# Serine/threonine-protein phosphatase 6 regulatory subunit 2 (PPP6R2), Homo sapiens (entries 1 to 236 of 472)

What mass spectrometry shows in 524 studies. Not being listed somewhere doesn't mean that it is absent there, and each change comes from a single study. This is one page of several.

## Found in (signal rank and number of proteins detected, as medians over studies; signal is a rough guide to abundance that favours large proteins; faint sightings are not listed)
• bronchial epithelial cells (Homo sapiens with Severe acute respiratory syndrome-related coronavirus)  rank 100 of 5400 (1 study)
• bronchial epithelial cells (Homo sapiens with Severe acute respiratory syndrome coronavirus 2)  rank 100 of 5400 (1 study)
• rectal cancer  rank 110 of 4000 (1 study)
• nasal epithelium ALI culture  rank 180 of 4300 (1 study)
• nasal epithelium ALI culture (Homo sapiens with Severe acute respiratory syndrome coronavirus 2)  rank 200 of 4300 (1 study)
• LS174T cells  rank 320 of 6000 (1 study)
• bronchial epithelial cells  rank 330 of 3600 (2 studies, 100 to 550)
• cardiac organoids  rank 770 of 6600 (1 study)
• intermediate monocytes  rank 630 of 4100 (1 study)
• NCI-H929 cells  rank 1400 of 8500 (1 study)
• iPSC-derived cardiac cells  rank 1300 of 6800 (1 study)
• mature monocyte-derived dendritic cells  rank 960 of 3800 (1 study)
• colon organoids  rank 1400 of 7500 (1 study)
• saliva  rank 530 of 1000 (1 study)
• N/TERT keratinocytes  rank 1100 of 4700 (1 study)
• iPSC-derived cardiomyocytes  rank 1400 of 6500 (3 studies, 1200 to 5400)
• myotubes  rank 1200 of 4800 (1 study)
• femoral artery  rank 1000 of 3600 (1 study)
• K029A cells  rank 1400 of 6600 (1 study)
• testis  rank 1300 of 5700 (1 study)
• Panc 10.05 cells  rank 1400 of 5500 (1 study)
• sperm  rank 1300 of 4500 (6 studies, 530 to 2100)
• OCI-Ly1 cells  rank 1700 of 7900 (1 study)
• Huh7 cells (Homo sapiens with MERS coronavirus)  rank 1600 of 6900 (1 study)
• RC-K8 cells  rank 1700 of 7800 (1 study)
• Huh7 cells  rank 1700 of 7600 (7 studies, 1100 to 3200)
• MRC-5 cells  rank 1500 of 5900 (1 study)
• PANC-1 cells  rank 1700 of 7600 (2 studies, 810 to 2600)
• colon  rank 1500 of 5600 (2 studies, 420 to 2600)
• white matter  rank 1400 of 4700 (2 studies, 930 to 1900)
• colon goblet cells  rank 1700 of 6800 (1 study)
• blood  rank 1200 of 3400 (1 study)
• MRC-5 cells (Homo sapiens with Simian adenovirus Y25 with Severe acute respiratory syndrome coronavirus 2)  rank 1700 of 5900 (1 study)
• Huh7 cells (Homo sapiens with SARS coronavirus)  rank 1700 of 6500 (1 study)
• JJN-3 cells  rank 2000 of 8400 (1 study)
• hepatocytes  rank 1400 of 3800 (6 studies, 1000 to 1800)
• iPSC-derived neural cells  rank 2100 of 8300 (1 study)
• transplanted colon organoids  rank 1600 of 4700 (1 study)
• iPSC-derived macrophages  rank 1700 of 5300 (1 study)
• D283 Med cells  rank 2200 of 9600 (1 study)
• TEX cells  rank 1900 of 6800 (1 study)
• iPSC-derived myoblasts  rank 1800 of 5700 (1 study)
• lentoid bodies  rank 2200 of 8700 (1 study)
• medulloblastoma tumor  rank 2200 of 8300 (1 study)
• motor cortex  rank 1300 of 3000 (1 study)
• Hep3B2.1-7 cells  rank 2000 of 6600 (1 study)
• cerebral cortex  rank 1800 of 5500 (5 studies, 900 to 3100)
• pancreatic neuroendocrine neoplasm  rank 2000 of 7000 (1 study)
• entorhinal cortex  rank 1800 of 4800 (1 study)
• perirhinal cortex  rank 1800 of 4900 (1 study)
• SK-MEL-28 cells  rank 2600 of 11000 (1 study)
• urothelial cells (Homo sapiens with BK polyomavirus)  rank 2200 of 7500 (1 study)
• middle temporal gyrus  rank 1500 of 3200 (1 study)
• BT-474 cells  rank 2100 of 6100 (3 studies, 1100 to 4800)
• sensorimotor cortex  rank 1500 of 3200 (1 study)
• urothelial cells  rank 2300 of 7500 (1 study)
• COR-L24 cells  rank 2500 of 8500 (1 study)
• pancreas  rank 2100 of 6200 (3 studies, 2000 to 4100)
• thoracic aorta  rank 2200 of 6800 (1 study)
• monocyte-derived mature dendritic cells  rank 1700 of 3900 (1 study)
• CA1 region of hippocampus  rank 2000 of 5300 (1 study)
• lung  rank 2700 of 9800 (2 studies, 750 to 4600)
• blood neutrophils  rank 1800 of 4500 (2 studies, 790 to 2800)
• placenta barrier model  rank 2300 of 7000 (1 study)
• SK-BR-3 cells  rank 2000 of 5700 (2 studies, 1800 to 2300)
• epidermis of skin equivalent  rank 1700 of 3700 (1 study)
• T cells  rank 2000 of 5100 (3 studies, 1000 to 2600)
• U-87 MG cells  rank 2400 of 7400 (1 study)
• induced neurons  rank 2500 of 7600 (3 studies, 2200 to 3300)
• iPSC-derived astrocytes (Homo sapiens with JC polyomavirus)  rank 2500 of 7600 (1 study)
• hepatocyte spheroids  rank 1700 of 3400 (2 studies, 1400 to 2000)
• valve interstitial cells  rank 2500 of 7600 (1 study)
• aortic smooth muscle cells  rank 2100 of 5300 (1 study)
• HPAC cells  rank 1900 of 4100 (2 studies, 210 to 3500)
• substantia nigra  rank 2100 of 5000 (2 studies, 2000 to 2200)
• temporal cortex  rank 2000 of 4800 (2 studies, 1500 to 2500)
• hippocampus  rank 1900 of 4200 (3 studies, 1700 to 2400)
• SNU-423 cells  rank 2400 of 6600 (1 study)
• Caco-2 cells  rank 2200 of 5200 (3 studies, 1900 to 2200)
• LS1034 cells  rank 2700 of 7900 (1 study)
• prostate cancer organoids  rank 2500 of 7100 (1 study)
• gastric cancer cell lines  rank 2600 of 7500 (1 study)
• prostate cancer cells  rank 2800 of 8400 (2 studies, 280 to 5300)
• renal proximal tubular epithelial cells  rank 2700 of 7500 (1 study)
• SCC13 cells  rank 2000 of 4400 (1 study)
• chronic lymphocytic leukemia cells  rank 2000 of 4000 (2 studies, 1700 to 2200)
• THP-1 macrophages  rank 2200 of 5100 (4 studies, 1300 to 3100)
• HaCaT cells  rank 2900 of 9000 (2 studies, 790 to 5100)
• premotor cortex  rank 1900 of 3700 (1 study)
• pancreatic islets  rank 2300 of 5200 (2 studies, 1900 to 2700)
• primary hepatocytes  rank 2300 of 5400 (2 studies, 2000 to 2600)
• keratinocytes  rank 2000 of 4000 (2 studies, 1600 to 2400)
• renal proximal tubular epithelial cells (Homo sapiens with BK polyomavirus)  rank 2700 of 7500 (1 study)
• kidney  rank 2500 of 6400 (1 study)
• prefrontal cortex  rank 2900 of 8500 (1 study)
• 1321N1 cells  rank 3300 of 11000 (1 study)
• cervical squamous cell carcinoma cells  rank 2500 of 6300 (1 study)
• KBM-7 cells  rank 2800 of 7500 (1 study)
• liver  rank 2200 of 4900 (14 studies, middle half 2000 to 2700)
• DLD-1 cells  rank 2900 of 7800 (4 studies, 1500 to 5000)
• fibroblasts (Homo sapiens with Murine respirovirus)  rank 2800 of 7300 (1 study)
• THP-1 macrophages (Homo sapiens with Vaccinia virus)  rank 2800 of 7200 (1 study)
• IMR-90 cells  rank 2800 of 7500 (1 study)
• cortical organoids  rank 2400 of 5400 (2 studies, 2200 to 2700)
• Kasumi-1 cells  rank 2200 of 4500 (3 studies, 1900 to 3300)
• medulloblastoma  rank 2900 of 7700 (2 studies, 2100 to 3700)
• fibroblasts  rank 2800 of 7300 (1 study)
• hippocampal graft (Homo sapiens with Mus musculus)  rank 2900 of 7600 (1 study)
• iPSC-derived neuronal cells  rank 3000 of 7600 (1 study)
• hepatic stellate cells  rank 2700 of 6400 (1 study)
• organotypic epidermis  rank 2800 of 6700 (1 study)
• foreskin fibroblasts  rank 2900 of 7200 (1 study)
• dentate gyrus  rank 2400 of 4900 (1 study)
• liver spheroids  rank 2700 of 5900 (1 study)
• VL-17A cells  rank 2700 of 6100 (1 study)
• Huh7 cells (Homo sapiens with Severe acute respiratory syndrome coronavirus 2)  rank 3000 of 7600 (1 study)
• glioma stem cells  rank 3200 of 8500 (2 studies, 1900 to 4500)
• HepG2 cells  rank 2900 of 7000 (16 studies, middle half 2400 to 3500)
• SNU-C5 cells (Homo sapiens with Escherichia coli)  rank 3300 of 9100 (1 study)
• HFFF-TERT fibroblasts (Homo sapiens with human cytomegalovirus)  rank 2700 of 5800 (1 study)
• GAMG cells  rank 2900 of 7000 (2 studies, 1900 to 4000)
• kidney tubular epithelial cells  rank 3400 of 9200 (1 study)
• frontal cortex  rank 2200 of 3900 (4 studies, 1200 to 3700)
• T47D cells  rank 2600 of 5600 (1 study)
• lymphoma cell lines  rank 3400 of 9100 (1 study)
• skin organoid epidermis  rank 3000 of 7100 (1 study)
• brain  rank 2400 of 4700 (5 studies, 1400 to 4200)
• A549 cells (Homo sapiens with Influenza B virus)  rank 2600 of 5300 (1 study)
• LS180 cells  rank 3700 of 11000 (1 study)
• kidney tubulointerstitium  rank 3000 of 6800 (1 study)
• CD3+ T cells  rank 2000 of 3100 (1 study)
• HL-60 cells  rank 2700 of 5500 (2 studies, 1800 to 3600)
• BT40 cells  rank 2500 of 4600 (1 study)
• MDA-MB-231-LM2 cells  rank 2700 of 5600 (1 study)
• umbilical vein endothelial cells  rank 2900 of 6200 (2 studies, 1800 to 3900)
• lung tumor  rank 3100 of 6800 (2 studies, 1600 to 4500)
• SNU-C5 cells  rank 3300 of 8000 (1 study)
• SK-N-BE(2) cells  rank 3200 of 7600 (1 study)
• dermal microvascular endothelial cells  rank 3000 of 6700 (2 studies, 2700 to 3400)
• cardiac endothelial cells  rank 3400 of 8400 (1 study)
• HEK293T cells (Homo sapiens with Severe acute respiratory syndrome coronavirus 2)  rank 2700 of 5200 (1 study)
• RERF-LC-KJ cells  rank 2100 of 3300 (1 study)
• pluripotent stem cell-derived neurons  rank 2400 of 4100 (1 study)
• iPSC-derived dopaminergic neurons  rank 3500 of 8800 (1 study)
• HMC3 cells  rank 3400 of 8200 (1 study)
• pancreatic tumor  rank 3400 of 8200 (2 studies, 3400 to 3500)
• occipital cortex  rank 2300 of 3800 (1 study)
• blood platelets  rank 2300 of 3700 (2 studies, 2100 to 2500)
• PSN1 cells  rank 3600 of 8900 (1 study)
• temporal lobe  rank 2300 of 3800 (1 study)
• kidney cortex  rank 3000 of 6200 (1 study)
• breast tumor  rank 2600 of 4900 (1 study)
• pleura  rank 2800 of 5500 (1 study)
• pericytes (Homo sapiens with Severe acute respiratory syndrome coronavirus 2)  rank 3100 of 6500 (1 study)
• UPMM2 cells  rank 2100 of 3000 (1 study)
• blood outgrowth endothelial cells  rank 3500 of 8300 (1 study)
• naive T cells  rank 2800 of 5400 (1 study)
• cancer-associated fibroblasts  rank 3100 of 6700 (2 studies, 3100 to 3200)
• Ewing sarcoma cells  rank 3300 of 7300 (1 study)
• mature monocyte-derived dendritic cells (Homo sapiens with human herpesvirus 2)  rank 2400 of 3800 (1 study)
• 22Rv1 cells  rank 3100 of 6700 (3 studies, 3000 to 4700)
• mesenchymal stem cells  rank 3200 of 6900 (2 studies, 2800 to 3600)
• Hs 578T cells  rank 2800 of 5500 (1 study)
• hTERT RPE-1 cells  rank 3400 of 7800 (2 studies, 3000 to 3800)
• PC-3 cells  rank 3300 of 7500 (4 studies, 1500 to 5600)
• embryonic stem cells  rank 3700 of 9000 (3 studies, 3200 to 4400)
• memory T cells  rank 2900 of 5500 (1 study)
• pericytes (Homo sapiens with Human immunodeficiency virus 1 with Severe acute respiratory syndrome coronavirus 2)  rank 3100 of 6500 (1 study)
• cerebral organoids  rank 3300 of 7200 (4 studies, 2500 to 4200)
• iPSC-derived astrocytes  rank 3200 of 6900 (3 studies, 740 to 3900)
• stem cell-derived islets  rank 2700 of 4700 (1 study)
• aortic endothelial cells  rank 3600 of 8600 (1 study)
• RKO cells  rank 3300 of 7300 (3 studies, 2400 to 4200)
• cultured adipocytes  rank 3000 of 6000 (1 study)
• A549-ACE2 cells (Homo sapiens with Severe acute respiratory syndrome coronavirus 2)  rank 3000 of 5700 (1 study)
• induced regulatory T cells  rank 2300 of 3500 (1 study)
• HCT116 cells  rank 3100 of 6300 (17 studies, middle half 2700 to 3800)
• 293T cells (Homo sapiens with Severe acute respiratory syndrome coronavirus 2)  rank 3500 of 7600 (1 study)
• SKM-1 cells  rank 3100 of 6000 (1 study)
• 293T cells  rank 3500 of 7600 (1 study)
• skin  rank 2700 of 4500 (2 studies, 2200 to 3100)
• lung endothelial cells  rank 3700 of 8500 (1 study)
• liver endothelial cells  rank 3700 of 8400 (1 study)
• OVCAR-8 cells  rank 3200 of 6300 (2 studies, 2700 to 3700)
• dermal fibroblasts  rank 3100 of 6100 (4 studies, 490 to 4800)
• metastatic pancreatic ductal adenocarcinoma tumor  rank 3300 of 7000 (1 study)
• jejunal enteroids  rank 3300 of 6700 (1 study)
• LX-2 cells  rank 3400 of 7300 (2 studies, 2000 to 4900)
• liver sinusoidal endothelial cells  rank 3300 of 6800 (1 study)
• interventricular septum  rank 3000 of 5400 (1 study)
• pericytes  rank 3300 of 6500 (1 study)
• enteroids  rank 3200 of 6300 (1 study)
• colorectal cancer organoids  rank 3200 of 6400 (1 study)
• mammary xenograft tumor (Homo sapiens with Mus musculus)  rank 3700 of 8100 (1 study)
• kidney endothelial cells  rank 3800 of 8500 (1 study)
• melanoma  rank 3500 of 7400 (2 studies, 3100 to 3900)
• A549-ACE2 cells (Homo sapiens with Severe acute respiratory syndrome-related coronavirus)  rank 3100 of 5700 (1 study)
• Ramos cells  rank 3400 of 6700 (2 studies, 2600 to 4200)
• cultured cancer cells  rank 3800 of 8300 (1 study)
• midbrain organoids  rank 3300 of 6300 (1 study)
• MCF-7 cells  rank 3400 of 7000 (12 studies, middle half 2000 to 4600)
• MM.1S cells  rank 3200 of 5900 (5 studies, 2300 to 4000)
• cultured breast cell line  rank 3400 of 6900 (1 study)
• patient-derived tumoroids  rank 3400 of 6600 (1 study)
• OCI-AML5 cells  rank 3200 of 5900 (1 study)
• iPSC-derived microglia  rank 3400 of 6700 (2 studies, 3300 to 3500)
• NALM-6 cells  rank 3800 of 8100 (1 study)
• liver metastasis  rank 3500 of 7000 (1 study)
• cerebellum  rank 2600 of 3800 (3 studies, 1700 to 2700)
• bone marrow plasma cells  rank 3200 of 5900 (1 study)
• peripheral blood mononuclear cells  rank 3300 of 6100 (4 studies, 2100 to 3900)
• ovarian tumor  rank 3800 of 8100 (2 studies, 2900 to 4700)
• HT-1080 cells  rank 3800 of 8200 (1 study)
• glioblastoma  rank 3800 of 8300 (2 studies, 3300 to 4400)
• AMO-1 cells  rank 3100 of 5300 (1 study)
• synovial fibroblasts  rank 3300 of 6000 (1 study)
• TIG-3 cells  rank 3500 of 6700 (1 study)
• Jurkat cells  rank 3700 of 7500 (9 studies, middle half 3300 to 3900)
• intestinal epithelial cell monolayers  rank 3100 of 5500 (1 study)
• MD55A3 cells  rank 3700 of 7700 (1 study)
• HUVEC  rank 4000 of 8900 (2 studies, 3700 to 4300)
• embryoid bodies  rank 3600 of 7200 (1 study)
• bone marrow mesenchymal stromal cells  rank 3300 of 5800 (1 study)
• left ventricle  rank 3400 of 6200 (3 studies, 3200 to 3400)
• HepAD38 cells  rank 2800 of 4400 (1 study)
• SaOS-2 cells  rank 3600 of 7000 (1 study)
• anterior lens capsule  rank 3200 of 5500 (1 study)
• VCaP cells  rank 3400 of 6300 (2 studies, 3200 to 3600)
• SH-SY5Y cells  rank 4000 of 8400 (7 studies, 3600 to 5100)
• coronary artery smooth muscle cells  rank 2700 of 4000 (1 study)
• intestinal organoid monolayers (Homo sapiens with microbial community)  rank 3400 of 6300 (1 study)
• A673 cells  rank 3400 of 6300 (1 study)
• tonsil  rank 3100 of 5000 (1 study)
• iPSC-derived neurons  rank 3800 of 7500 (4 studies, 3100 to 5500)
• MDA-MB-231 cells  rank 3700 of 7000 (8 studies, middle half 3100 to 4200)
• LNCaP cells  rank 3500 of 6600 (3 studies, 3300 to 5800)